Title: PRDX1 (Peroxiredoxin-1), Oryctolagus cuniculus

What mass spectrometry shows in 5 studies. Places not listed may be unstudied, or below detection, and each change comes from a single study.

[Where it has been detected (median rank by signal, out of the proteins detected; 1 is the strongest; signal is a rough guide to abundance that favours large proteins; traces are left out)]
  seminal plasma  rank 50 of 460 (1 study)
  liver (Oryctolagus cuniculus with Rabbit haemorrhagic disease virus)  rank 110 of 1200 (1 study)
  liver  rank 280 of 800 (3 studies, 150 to 280)

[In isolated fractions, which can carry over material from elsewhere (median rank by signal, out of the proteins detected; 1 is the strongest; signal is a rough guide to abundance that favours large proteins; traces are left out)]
  brain, extracellular vesicles  rank 79 of 1600 (1 study)
  sperm, membranes  rank 53 of 680 (1 study)